# 2,4-Dihydroxyacetophenone

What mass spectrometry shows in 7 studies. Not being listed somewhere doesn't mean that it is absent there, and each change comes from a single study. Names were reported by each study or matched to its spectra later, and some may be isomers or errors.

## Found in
- blood plasma (Homo sapiens); 2 studies
- uterine fluid (Bos taurus); 1 study
- blood serum (Canis lupus familiaris); 1 study
- root (Cynodon transvaalensis with Belonolaimus longicaudatus); 1 study
- cecal contents (Mus musculus); 1 study
- liver (Mus musculus); 1 study
- spleen (Mus musculus); 1 study
- brain (Rattus norvegicus); 1 study

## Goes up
- simplified microbiota colonization vs germ-free [cecum content of 12-week-old mice]: 2.1× (n=8)
- SPF microbiota colonization vs germ-free [cecum content of 12-week-old mice]: 4.8× (n=7)

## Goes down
- SPF microbiota colonization vs germ-free [spleen of 12-week-old mice]: 2.1× (n=7)